Escherichia coli LY177 in M9 glucose with casamino acids versus glucose alone (rows 1–282 of 565)

The E. coli K-12 strain LY177 was grown exponentially in M9 glucose minimal medium with or without casamino acids, an acid hydrolysate of casein that supplies most amino acids but little tryptophan. A supply of amino acids lets cells repress their biosynthetic pathways and many high-affinity amino-acid uptake systems, and switch on amino-acid breakdown.

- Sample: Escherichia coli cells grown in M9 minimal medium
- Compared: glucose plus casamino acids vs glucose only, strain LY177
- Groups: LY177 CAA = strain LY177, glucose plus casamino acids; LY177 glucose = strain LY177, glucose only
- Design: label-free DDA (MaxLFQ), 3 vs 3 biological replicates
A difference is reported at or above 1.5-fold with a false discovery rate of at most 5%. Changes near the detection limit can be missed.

Of 1506 proteins tested, 255 were higher and 310 lower in “LY177 CAA” than in “LY177 glucose”.

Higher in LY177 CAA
dadA (D-amino acid dehydrogenase): 32-fold, 3/3 agree, q=7e-07; kbl (2-amino-3-ketobutyrate coenzyme A ligase): 30-fold, 3/3 agree, q=6e-07; gcvP (Glycine dehydrogenase (decarboxylating)): 7.1-fold, 3/3 agree, q=3e-06; yfaY (NMN amidohydrolase-like protein YfaY): 6.5-fold, 3/3 agree, q=4e-05; tdh (L-threonine 3-dehydrogenase): 6.2-fold, 3/3 agree, q=1e-06; oppF (Oligopeptide transport ATP-binding protein OppF): 5.3-fold, 3/3 agree, q=0.001; ddlA (D-alanine--D-alanine ligase A): 4.8-fold, 3/3 agree, q=1e-06; dadX (Alanine racemase, catabolic): 4.8-fold, 3/3 agree, q=5e-05; eco (Ecotin): 4.7-fold, 3/3 agree, q=2e-05; rapA (RNA polymerase-associated protein RapA): 4.4-fold, 3/3 agree, q=0.0001; lysU (Lysine--tRNA ligase, heat inducible): 4.3-fold, 3/3 agree, q=1e-05; yiaD (Probable lipoprotein YiaD): 4.1-fold, 3/3 agree, q=6e-06; lipA (Lipoyl synthase): 3.9-fold, 3/3 agree, q=0.0002; gcvT (Aminomethyltransferase): 3.8-fold, 3/3 agree, q=2e-05; asnA (Aspartate--ammonia ligase): 3.8-fold, 3/3 agree, q=3e-05; ECP_4445 (30S ribosomal protein S6): 3.6-fold, 2/2 agree, q=0.0007; trpE (Anthranilate synthase component 1): 3.3-fold, 3/3 agree, q=0.001; aroH (Phospho-2-dehydro-3-deoxyheptonate aldolase, Trp-sensitive): 3.3-fold, 3/3 agree, q=1e-05; deaD (ATP-dependent RNA helicase DeaD): 3.2-fold, 3/3 agree, q=0.0001; purF (Amidophosphoribosyltransferase): 3.2-fold, 3/3 agree, q=3e-05; pckA (Phosphoenolpyruvate carboxykinase (ATP)): 3.1-fold, 3/3 agree, q=7e-06; mqo (Malate:quinone oxidoreductase): 3.1-fold, 3/3 agree, q=0.0002; aphA (Class B acid phosphatase): 3-fold, 3/3 agree, q=0.0002; mnmG (tRNA uridine 5-carboxymethylaminomethyl modification enzyme MnmG): 2.8-fold, 3/3 agree, q=0.0004; frdB (Fumarate reductase iron-sulfur subunit): 2.7-fold, 3/3 agree, q=0.0005; trpGD (Bifunctional protein TrpGD): 2.7-fold, 3/3 agree, q=0.0002; frdA (Fumarate reductase flavoprotein subunit): 2.7-fold, 3/3 agree, q=0.003.
trpB (Tryptophan synthase beta chain): 2.6-fold, 3/3 agree, q=0.0003; lpxD (UDP-3-O-(3-hydroxymyristoyl)glucosamine N-acyltransferase): 2.6-fold, 3/3 agree, q=0.0005; yheS (Probable ATP-binding protein YheS): 2.6-fold, 3/3 agree, q=0.0005; panZ (PanD regulatory factor): 2.6-fold, 3/3 agree, q=5e-05; sthA (Soluble pyridine nucleotide transhydrogenase): 2.5-fold, 3/3 agree, q=0.0005; pta (Phosphate acetyltransferase): 2.5-fold, 3/3 agree, q=7e-05; carB (Carbamoyl phosphate synthase large chain): 2.4-fold, 3/3 agree, q=0.0001; purH (Bifunctional purine biosynthesis protein PurH): 2.4-fold, 3/3 agree, q=0.0008; purB (Adenylosuccinate lyase): 2.4-fold, 3/3 agree, q=0.0003; gcvH (Glycine cleavage system H protein): 2.4-fold, 3/3 agree, q=0.005; trpC (Tryptophan biosynthesis protein TrpCF): 2.4-fold, 3/3 agree, q=0.0001; pyrG (CTP synthase): 2.4-fold, 3/3 agree, q=0.0003; codA (Cytosine deaminase): 2.3-fold, 3/3 agree, q=0.0002; yidC (Membrane protein insertase YidC): 2.3-fold, 3/3 agree, q=0.0001; rlmL (Ribosomal RNA large subunit methyltransferase K/L): 2.3-fold, 3/3 agree, q=0.003; pyrH (Uridylate kinase): 2.3-fold, 3/3 agree, q=0.0002; purL (Phosphoribosylformylglycinamidine synthase): 2.3-fold, 3/3 agree, q=0.0009; recA (Protein RecA): 2.2-fold, 3/3 agree, q=0.0001; purE (N5-carboxyaminoimidazole ribonucleotide mutase): 2.2-fold, 3/3 agree, q=3e-05; serS (Serine--tRNA ligase): 2.2-fold, 3/3 agree, q=0.0001; rpsD (Small ribosomal subunit protein uS4): 2.2-fold, 3/3 agree, q=0.0002; ade (Adenine deaminase): 2.2-fold, 3/3 agree, q=0.002; exuR (Exu regulon transcriptional regulator): 2.2-fold, 3/3 agree, q=0.007; rsmB (Ribosomal RNA small subunit methyltransferase B): 2.2-fold, 3/3 agree, q=0.0007; yfcZ (UPF0381 protein YfcZ): 2.2-fold, 3/3 agree, q=0.002; hemH (Ferrochelatase): 2.1-fold, 3/3 agree, q=0.0006; rho (Transcription termination factor Rho): 2.1-fold, 3/3 agree, q=0.0004.
ydbK (Probable pyruvate-flavodoxin oxidoreductase): 2.1-fold, 3/3 agree, q=0.005; trpA (Tryptophan synthase alpha chain): 2.1-fold, 3/3 agree, q=3e-05; lysS (Lysine--tRNA ligase): 2.1-fold, 3/3 agree, q=0.0003; speB (Agmatinase): 2.1-fold, 3/3 agree, q=0.0001; rluB (Ribosomal large subunit pseudouridine synthase B): 2.1-fold, 3/3 agree, q=0.001; gyrB (DNA gyrase subunit B): 2.1-fold, 3/3 agree, q=8e-05; pyrB (Aspartate carbamoyltransferase catalytic subunit): 2.1-fold, 3/3 agree, q=0.001; rpsC (Small ribosomal subunit protein uS3): 2-fold, 3/3 agree, q=0.0002; frmB (S-formylglutathione hydrolase FrmB): 2-fold, 3/3 agree, q=0.0002; topA (DNA topoisomerase 1): 2-fold, 3/3 agree, q=0.001; nuoG (NADH-quinone oxidoreductase subunit G): 2-fold, 3/3 agree, q=0.007; rluC (Ribosomal large subunit pseudouridine synthase C): 2-fold, 3/3 agree, q=0.01; trhO (tRNA uridine(34) hydroxylase): 2-fold, 3/3 agree, q=0.02; pyrE (Orotate phosphoribosyltransferase): 2-fold, 3/3 agree, q=0.0002; aspS (Aspartate--tRNA ligase): 2-fold, 3/3 agree, q=0.0002; rplT (Large ribosomal subunit protein bL20): 2-fold, 3/3 agree, q=0.0001; rplB (Large ribosomal subunit protein uL2): 2-fold, 3/3 agree, q=0.0005; glyS (Glycine--tRNA ligase beta subunit): 2-fold, 3/3 agree, q=0.0001; clpS (ATP-dependent Clp protease adapter protein ClpS): 2-fold, 3/3 agree, q=0.003; cyoA (Cytochrome bo(3) ubiquinol oxidase subunit 2): 2-fold, 3/3 agree, q=0.0003; plsB (Glycerol-3-phosphate acyltransferase): 2-fold, 3/3 agree, q=0.002; thrS (Threonine--tRNA ligase): 1.9-fold, 3/3 agree, q=0.0003; kdsD (Arabinose 5-phosphate isomerase KdsD): 1.9-fold, 3/3 agree, q=0.0002; hslU (ATP-dependent protease ATPase subunit HslU): 1.9-fold, 3/3 agree, q=0.0007; rplO (Large ribosomal subunit protein uL15): 1.9-fold, 3/3 agree, q=0.0001; ndh (Type II NADH:quinone oxidoreductase): 1.9-fold, 3/3 agree, q=0.0007; gpt (Xanthine-guanine phosphoribosyltransferase): 1.9-fold, 3/3 agree, q=0.0001.
ylaC (Inner membrane protein YlaC): 1.9-fold, 3/3 agree, q=0.007; epd (D-erythrose-4-phosphate dehydrogenase): 1.9-fold, 3/3 agree, q=0.008; pyrD (Dihydroorotate dehydrogenase (quinone)): 1.9-fold, 3/3 agree, q=0.001; lepA (Elongation factor 4): 1.9-fold, 3/3 agree, q=0.0004; ydhQ (Protein YdhQ): 1.9-fold, 3/3 agree, q=0.0006; hldE (Bifunctional protein HldE): 1.9-fold, 3/3 agree, q=0.005; sucA (2-oxoglutarate dehydrogenase E1 component): 1.9-fold, 3/3 agree, q=0.0009; hscA (Chaperone protein HscA): 1.9-fold, 3/3 agree, q=0.002; fabF (3-oxoacyl-[acyl-carrier-protein] synthase 2): 1.9-fold, 3/3 agree, q=0.002; ackA (Acetate kinase): 1.9-fold, 3/3 agree, q=0.0003; secA (Protein translocase subunit SecA): 1.9-fold, 3/3 agree, q=0.0008; yebO (Uncharacterized protein YebO): 1.9-fold, 3/3 agree, q=0.003; pspE (Thiosulfate sulfurtransferase PspE): 1.9-fold, 3/3 agree, q=0.0009; polA (DNA polymerase I): 1.9-fold, 3/3 agree, q=0.0005; nadB (L-aspartate oxidase): 1.8-fold, 3/3 agree, q=0.002; rph (Truncated inactive ribonuclease PH): 1.8-fold, 3/3 agree, q=0.002; tgt (Queuine tRNA-ribosyltransferase): 1.8-fold, 3/3 agree, q=0.002; alaS (Alanine--tRNA ligase): 1.8-fold, 3/3 agree, q=0.0008; nadA (Quinolinate synthase): 1.8-fold, 3/3 agree, q=0.002; nagC (DNA-binding transcriptional dual regulator NagC): 1.8-fold, 3/3 agree, q=0.004; tdcF (Putative reactive intermediate deaminase TdcF): 1.8-fold, 3/3 agree, q=0.0007; trhP (tRNA hydroxylation protein P): 1.8-fold, 3/3 agree, q=0.003; ycaO (Ribosomal protein S12 methylthiotransferase accessory factor YcaO): 1.8-fold, 3/3 agree, q=0.008; yhiI (Uncharacterized protein YhiI): 1.8-fold, 3/3 agree, q=0.0007; caiF (Transcriptional activatory protein CaiF): 1.8-fold, 3/3 agree, q=0.02; mazG (Nucleoside triphosphate pyrophosphohydrolase): 1.8-fold, 3/3 agree, q=0.003; evgA (DNA-binding transcriptional activator EvgA): 1.8-fold, 3/3 agree, q=0.003.

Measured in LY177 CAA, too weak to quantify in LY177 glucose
putA (Bifunctional protein PutA): 3/3 replicates; sdaA (L-serine dehydratase 1): 3/3 replicates; sdaB (L-serine dehydratase 2): 3/3 replicates; G3565_29670 (DNA polymerase III subunit delta): 3/3 replicates; mlaA (Intermembrane phospholipid transport system lipoprotein MlaA): 3/3 replicates; cyoB (Cytochrome bo(3) ubiquinol oxidase subunit 1): 3/3 replicates; holE (DNA polymerase III subunit theta): 3/3 replicates; yfaZ (Outer membrane protein YfaZ): 3/3 replicates; oppD (Oligopeptide transport ATP-binding protein OppD): 3/3 replicates; bioF (8-amino-7-oxononanoate synthase): 3/3 replicates; fdoG (Formate dehydrogenase-O major subunit): 3/3 replicates; oppB (Oligopeptide transport system permease protein OppB): 3/3 replicates; murG (UDP-N-acetylglucosamine--N-acetylmuramyl-(pentapeptide) pyrophosphoryl-undecaprenol N-acetylglucosamine transferase): 3/3 replicates; yghG (Lipoprotein YghG): 3/3 replicates; parE (DNA topoisomerase 4 subunit B): 3/3 replicates; gcd (Quinoprotein glucose dehydrogenase): 3/3 replicates; ytfJ (Uncharacterized protein YtfJ): 3/3 replicates; ybjQ (UPF0145 protein YbjQ): 3/3 replicates; htrL (Protein HtrL): 3/3 replicates; mdtE (Multidrug resistance protein MdtE): 3/3 replicates.
hybC (Hydrogenase-2 large chain): 3/3 replicates; fdoH (Formate dehydrogenase-O iron-sulfur subunit): 3/3 replicates; ygfF (Uncharacterized oxidoreductase YgfF): 3/3 replicates; thiI (tRNA sulfurtransferase): 3/3 replicates; cdh (CDP-diacylglycerol pyrophosphatase): 3/3 replicates; btsT (Pyruvate/proton symporter BtsT): 3/3 replicates; aspA (Aspartate ammonia-lyase): 3/3 replicates; glnP (Glutamine transport system permease protein GlnP): 3/3 replicates; dxr (1-deoxy-D-xylulose 5-phosphate reductoisomerase): 3/3 replicates; lit (Cell death peptidase): 3/3 replicates; rsmF (Ribosomal RNA small subunit methyltransferase F): 3/3 replicates; ydjF (Uncharacterized HTH-type transcriptional regulator YdjF): 3/3 replicates; emrA (Multidrug export protein EmrA): 3/3 replicates; cydA (Cytochrome bd-I ubiquinol oxidase subunit 1): 3/3 replicates; higA (Antitoxin HigA): 3/3 replicates; yghJ (Putative lipoprotein AcfD homolog): 3/3 replicates; fimC (Chaperone protein FimC): 3/3 replicates.

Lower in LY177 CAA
ilvC (Ketol-acid reductoisomerase (NADP(+))): 470-fold, 3/3 agree, q=1e-06; argB (Acetylglutamate kinase): 120-fold, 3/3 agree, q=6e-05; livJ (Leu/Ile/Val-binding protein): 110-fold, 3/3 agree, q=2e-07; ybdL (Methionine aminotransferase): 58-fold, 3/3 agree, q=8e-05; gdhA (NADP-specific glutamate dehydrogenase): 44-fold, 3/3 agree, q=3e-06; livK (Leucine-specific-binding protein): 42-fold, 3/3 agree, q=6e-07; argH (Argininosuccinate lyase): 33-fold, 3/3 agree, q=0.0005; metF (5,10-methylenetetrahydrofolate reductase): 26-fold, 3/3 agree, q=5e-07; lysC (Lysine-sensitive aspartokinase 3): 25-fold, 3/3 agree, q=6e-07; artJ (ABC transporter arginine-binding protein 1): 24-fold, 3/3 agree, q=6e-07; metE (5-methyltetrahydropteroyltriglutamate--homocysteine methyltransferase): 21-fold, 3/3 agree, q=6e-07; leuB (3-isopropylmalate dehydrogenase): 21-fold, 3/3 agree, q=7e-08; metAS (Homoserine O-succinyltransferase): 18-fold, 3/3 agree, q=5e-06; leuD (3-isopropylmalate dehydratase small subunit): 17-fold, 3/3 agree, q=6e-07; leuC (3-isopropylmalate dehydratase large subunit): 15-fold, 3/3 agree, q=2e-05; leuA (2-isopropylmalate synthase): 13-fold, 3/3 agree, q=5e-06; metB (Cystathionine gamma-synthase): 12-fold, 3/3 agree, q=5e-05; argD (Acetylornithine/succinyldiaminopimelate aminotransferase): 11-fold, 3/3 agree, q=8e-05; argE (Acetylornithine deacetylase): 9.2-fold, 3/3 agree, q=6e-07; metQ (D-methionine-binding lipoprotein MetQ): 8.6-fold, 3/3 agree, q=6e-07; argT (Lysine/arginine/ornithine-binding periplasmic protein): 8.2-fold, 3/3 agree, q=1e-06; sodC (Superoxide dismutase [Cu-Zn]): 8.1-fold, 2/2 agree, q=0.0004; mmuM (Homocysteine S-methyltransferase): 7.3-fold, 3/3 agree, q=2e-06.
cusR (Transcriptional regulatory protein CusR): 7.2-fold, 3/3 agree, q=2e-05; potF (Putrescine-binding periplasmic protein PotF): 7.2-fold, 3/3 agree, q=4e-06; argG (Argininosuccinate synthase): 7-fold, 3/3 agree, q=5e-05; pqqL (Probable zinc protease PqqL): 6.5-fold, 2/2 agree, q=0.001; ilvN (Acetolactate synthase isozyme 1 small subunit): 5.9-fold, 3/3 agree, q=1e-05; lysA (Diaminopimelate decarboxylase): 5.2-fold, 3/3 agree, q=8e-06; dppA (Dipeptide-binding protein): 5-fold, 3/3 agree, q=3e-06; hcxB (Hydroxycarboxylate dehydrogenase B): 4.9-fold, 3/3 agree, q=2e-06; hisJ (Histidine-binding periplasmic protein): 4.8-fold, 3/3 agree, q=2e-06; metC (Cystathionine beta-lyase MetC): 4.7-fold, 3/3 agree, q=8e-05; yedP (Mannosyl-3-phosphoglycerate phosphatase): 4.5-fold, 3/3 agree, q=6e-06; nlpA (Lipoprotein 28): 4.5-fold, 3/3 agree, q=1e-06; yniA (Probable ketoamine kinase YniA): 4.4-fold, 3/3 agree, q=5e-05; hisC (Histidinol-phosphate aminotransferase): 4.3-fold, 3/3 agree, q=3e-06; yfcF (Glutathione S-transferase YfcF): 4.3-fold, 3/3 agree, q=2e-06; thrB (Homoserine kinase): 4.2-fold, 3/3 agree, q=8e-06; yeaG (Serine/threonine kinase YeaG): 4-fold, 3/3 agree, q=1e-05; gatY (D-tagatose-1,6-bisphosphate aldolase subunit GatY): 4-fold, 3/3 agree, q=0.0005; hisF (Imidazole glycerol phosphate synthase subunit HisF): 3.9-fold, 3/3 agree, q=5e-06; aroF (Phospho-2-dehydro-3-deoxyheptonate aldolase, Tyr-sensitive): 3.9-fold, 3/3 agree, q=0.0007; thrC (Threonine synthase): 3.8-fold, 3/3 agree, q=3e-05; hisD (Histidinol dehydrogenase): 3.8-fold, 3/3 agree, q=1e-05; hisH (Imidazole glycerol phosphate synthase subunit HisH): 3.7-fold, 3/3 agree, q=5e-06.
ysgA (Putative carboxymethylenebutenolidase): 3.7-fold, 3/3 agree, q=0.0001; gatA (PTS system galactitol-specific EIIA component): 3.7-fold, 3/3 agree, q=6e-06; folE (GTP cyclohydrolase 1): 3.7-fold, 3/3 agree, q=5e-06; aroG (Phospho-2-dehydro-3-deoxyheptonate aldolase, Phe-sensitive): 3.7-fold, 3/3 agree, q=6e-05; gatB (PTS system galactitol-specific EIIB component): 3.7-fold, 3/3 agree, q=1e-05; curA (NADPH-dependent curcumin reductase): 3.6-fold, 3/3 agree, q=6e-06; kbp (Potassium binding protein Kbp): 3.6-fold, 3/3 agree, q=7e-05; ycgM (Oxaloacetate tautomerase YcgM): 3.6-fold, 3/3 agree, q=7e-05; yghU (Disulfide-bond oxidoreductase YghU): 3.5-fold, 3/3 agree, q=5e-06; asd (Aspartate-semialdehyde dehydrogenase): 3.5-fold, 3/3 agree, q=6e-06; hisA (1-(5-phosphoribosyl)-5-[(5-phosphoribosylamino)methylideneamino] imidazole-4-carboxamide isomerase): 3.5-fold, 3/3 agree, q=5e-06; ftnA (Bacterial non-heme ferritin): 3.5-fold, 3/3 agree, q=0.003; ydiZ (Uncharacterized protein YdiZ): 3.4-fold, 3/3 agree, q=9e-05; ydhS (Uncharacterized protein YdhS): 3.4-fold, 3/3 agree, q=1e-05; malM (Maltose operon periplasmic protein): 3.4-fold, 3/3 agree, q=5e-05; ybeL (Uncharacterized protein YbeL): 3.4-fold, 3/3 agree, q=0.0001; hchA (Protein/nucleic acid deglycase 1): 3.3-fold, 3/3 agree, q=4e-05; ilvD (Dihydroxy-acid dehydratase): 3.2-fold, 3/3 agree, q=1e-05; ynhG (Probable L,D-transpeptidase YnhG): 3.2-fold, 3/3 agree, q=7e-05; serC (Phosphoserine aminotransferase): 3.2-fold, 3/3 agree, q=5e-06; acs (Acetyl-coenzyme A synthetase): 3.2-fold, 3/3 agree, q=0.0007; sbp (Sulfate-binding protein): 3.2-fold, 3/3 agree, q=5e-06; yaiA (Uncharacterized protein YaiA): 3.2-fold, 3/3 agree, q=0.002.
gltD (Glutamate synthase [NADPH] small chain): 3.1-fold, 3/3 agree, q=0.0009; osmC (Peroxiredoxin OsmC): 3.1-fold, 3/3 agree, q=7e-05; yceI (Protein YceI): 3.1-fold, 3/3 agree, q=1e-05; nrdF (Ribonucleoside-diphosphate reductase 2 subunit beta): 3.1-fold, 3/3 agree, q=0.004; pliG (Inhibitor of g-type lysozyme): 3.1-fold, 3/3 agree, q=0.0001; gltI (Glutamate/aspartate import solute-binding protein): 3.1-fold, 3/3 agree, q=4e-05; ilvB (Acetolactate synthase isozyme 1 large subunit): 3.1-fold, 3/3 agree, q=2e-05; mglB (D-galactose/methyl-galactoside binding periplasmic protein MglB): 3.1-fold, 3/3 agree, q=1e-05; serA (D-3-phosphoglycerate dehydrogenase): 3.1-fold, 3/3 agree, q=3e-05; add (Adenosine deaminase): 3.1-fold, 3/3 agree, q=6e-06; otsB (Trehalose-6-phosphate phosphatase): 3.1-fold, 3/3 agree, q=0.0001; ynjE (Thiosulfate sulfurtransferase YnjE): 3-fold, 3/3 agree, q=0.002; aceB (Malate synthase A): 2.9-fold, 3/3 agree, q=1e-05; talA (Transaldolase A): 2.9-fold, 3/3 agree, q=6e-06; ytfQ (Galactofuranose-binding protein YtfQ): 2.9-fold, 2/2 agree, q=0.0006; dcyD (D-cysteine desulfhydrase): 2.8-fold, 3/3 agree, q=6e-06; yehZ (Glycine betaine-binding protein YehZ): 2.8-fold, 3/3 agree, q=6e-05; elaB (Protein ElaB): 2.8-fold, 3/3 agree, q=0.0002; ydcL (Uncharacterized lipoprotein YdcL): 2.8-fold, 3/3 agree, q=6e-05; rclA (Probable pyridine nucleotide-disulfide oxidoreductase RclA): 2.8-fold, 3/3 agree, q=0.0003; qorA (Quinone oxidoreductase 1): 2.7-fold, 3/3 agree, q=2e-05; hisG (ATP phosphoribosyltransferase): 2.7-fold, 3/3 agree, q=0.0005; tam (Trans-aconitate 2-methyltransferase): 2.7-fold, 3/3 agree, q=8e-05.
ymdB (O-acetyl-ADP-ribose deacetylase): 2.7-fold, 3/3 agree, q=0.0002; aroM (Protein AroM): 2.7-fold, 3/3 agree, q=0.0001; yajO (1-deoxyxylulose-5-phosphate synthase YajO): 2.7-fold, 3/3 agree, q=0.0001; pntA (NAD(P) transhydrogenase subunit alpha): 2.7-fold, 3/3 agree, q=0.0001; aroA (3-phosphoshikimate 1-carboxyvinyltransferase): 2.7-fold, 3/3 agree, q=4e-05; nanM (N-acetylneuraminate epimerase): 2.7-fold, 3/3 agree, q=0.0001; sufS (Cysteine desulfurase): 2.7-fold, 3/3 agree, q=0.001; yciF (Protein YciF): 2.7-fold, 3/3 agree, q=3e-05; pdxI (Pyridoxine 4-dehydrogenase): 2.6-fold, 3/3 agree, q=0.0002; hisB (Histidine biosynthesis bifunctional protein HisB): 2.6-fold, 3/3 agree, q=0.0001; wrbA (NAD(P)H dehydrogenase (quinone)): 2.6-fold, 3/3 agree, q=2e-05; erfK (Probable L,D-transpeptidase ErfK/SrfK): 2.6-fold, 3/3 agree, q=8e-05; yccJ (Uncharacterized protein YccJ): 2.6-fold, 3/3 agree, q=0.0004; yghA (Uncharacterized oxidoreductase YghA): 2.6-fold, 3/3 agree, q=0.0002; fic (Probable protein adenylyltransferase Fic): 2.6-fold, 3/3 agree, q=0.0005; gstB (Glutathione S-transferase GstB): 2.6-fold, 3/3 agree, q=6e-05; fepA (Ferrienterobactin receptor): 2.6-fold, 3/3 agree, q=0.04.

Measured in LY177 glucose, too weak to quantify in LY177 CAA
iraP (Anti-adapter protein IraP): 3/3 replicates; cusF (Cation efflux system protein CusF): 3/3 replicates; mepS (Murein DD-endopeptidase MepS/Murein LD-carboxypeptidase): 3/3 replicates; argC (N-acetyl-gamma-glutamyl-phosphate reductase): 3/3 replicates; cusB (Cation efflux system protein CusB): 3/3 replicates; argF (Ornithine carbamoyltransferase subunit F): 3/3 replicates; cusC (Cation efflux system protein CusC): 3/3 replicates; hiuH (5-hydroxyisourate hydrolase): 3/3 replicates; yjdN (Protein YjdN): 3/3 replicates; livF (High-affinity branched-chain amino acid transport ATP-binding protein LivF): 3/3 replicates; ydeI (Uncharacterized protein YdeI): 3/3 replicates; ydcS (Bifunctional polyhydroxybutyrate synthase / ABC transporter periplasmic binding protein): 3/3 replicates; nudG (CTP pyrophosphohydrolase): 3/3 replicates; sbmC (DNA gyrase inhibitor): 3/3 replicates; ilvI (Acetolactate synthase isozyme 3 large subunit): 3/3 replicates; ybdK (Putative glutamate--cysteine ligase 2): 3/3 replicates; argA (Amino-acid acetyltransferase): 3/3 replicates; msrP (Protein-methionine-sulfoxide reductase catalytic subunit MsrP): 3/3 replicates; ydeJ (Protein YdeJ): 3/3 replicates; yhjE (Inner membrane metabolite transport protein YhjE): 3/3 replicates; idi (Isopentenyl-diphosphate Delta-isomerase): 3/3 replicates; mliC (Membrane-bound lysozyme inhibitor of C-type lysozyme): 3/3 replicates; yjgH (RutC family protein YjgH): 3/3 replicates; csgG (Curli production assembly/transport component CsgG): 3/3 replicates; yohF (Uncharacterized oxidoreductase YohF): 3/3 replicates.
rspB (Starvation-sensing protein RspB): 3/3 replicates; rpiB (Ribose-5-phosphate isomerase B): 3/3 replicates; nrdE (Ribonucleoside-diphosphate reductase 2 subunit alpha): 3/3 replicates.

Enzymes for branched-chain amino acid, leucine, arginine and methionine synthesis drop many-fold with casamino acids, while catabolic enzymes for alanine (DadA, DadX), threonine (Tdh, Kbl), serine (SdaA, SdaB), proline (PutA) and glycine cleavage rise. Tryptophan biosynthesis enzymes (TrpE, TrpGD, TrpB) go up, consistent with tryptophan being lost during acid hydrolysis of casein.